**argH Argininosuccinate lyase in Staphylococcus aureus**

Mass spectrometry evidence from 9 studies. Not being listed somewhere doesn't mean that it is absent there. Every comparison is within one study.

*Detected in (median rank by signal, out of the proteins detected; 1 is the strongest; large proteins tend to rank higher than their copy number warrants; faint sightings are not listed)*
- cultured cells  rank 600 of 1400 (4 studies, 230 to 780)

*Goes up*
- ciprofloxacin-resistant Staphylococcus aureus (strain NCTC 8325 background) | A549 cell infection environment vs TSB medium | 1.7x (n=3)
- Staphylococcus aureus NCTC 8325 cultures in stationary growth phase | 3.13 µM I16 vs DMSO, stationary phase | 1.7x (n=3)
- Staphylococcus aureus JE2 (MRSA) cultures grown on agar | growth in milk vs growth on BHI | 6.7x (n=5)
- Staphylococcus aureus JE2 (MRSA) cultures grown on agar | growth in milk vs growth on bovine serum | quantified only in Milk (n=5)

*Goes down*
- S. aureus Newman cultured in TSB | crizotinib (0.5x MIC, 2 h) vs untreated | 13x (n=3)
- Staphylococcus aureus NCTC 8325 cultures in exponential growth phase | 3.13 µM I16 vs DMSO, exponential phase | 3.5x (n=3)
- Staphylococcus aureus USA300 Lac (JE2) cells | 6 µM L15 (5 h) vs DMSO | 2.5x (n=4)
- cells of Staphylococcus aureus USA300 LAC grown in TSB | 16 h vs 3 h of growth | 3.6x (n=4)
- Staphylococcus aureus NCTC 8325 bacteria adhered to 3D-printed Ti-6Al-4V ELI surfaces for 8 h | TiO2 nanotube surface vs plain 3D-printed titanium surface | 2.1x (n=3)